AAA domain-containing protein (PSMC6), Gallus gallus

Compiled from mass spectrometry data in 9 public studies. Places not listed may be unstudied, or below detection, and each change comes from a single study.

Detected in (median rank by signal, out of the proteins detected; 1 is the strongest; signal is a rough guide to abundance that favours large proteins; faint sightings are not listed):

  midbrain — rank 330 of 5800 (1 study)
  chondrogenic micromass culture — rank 350 of 5900 (1 study)
  embryonic fibroblasts — rank 230 of 2300 (1 study)
  DT40 cells — rank 400 of 5100 (2 studies, 350 to 440)
  brain — rank 600 of 6300 (1 study)
  liver — rank 740 of 3300 (2 studies, 560 to 930)
  bursa of Fabricius (Gallus gallus with Reticuloendotheliosis virus) — rank 2800 of 5600 (1 study)

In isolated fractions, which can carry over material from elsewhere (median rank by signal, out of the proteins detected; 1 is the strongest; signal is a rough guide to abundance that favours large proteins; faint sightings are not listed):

  DT40 cells, chromatin — rank 1200 of 5700 (1 study)

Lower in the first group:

  chondrogenic micromass cultures from chicken embryonic limb bud chondroprogenitor cells | day 15 vs day 1 of chondrogenic culture | 1.5x (n=3)
  chondrogenic micromass cultures from chicken embryonic limb bud chondroprogenitor cells | day 6 vs day 1 of chondrogenic culture | 2.1x (n=3)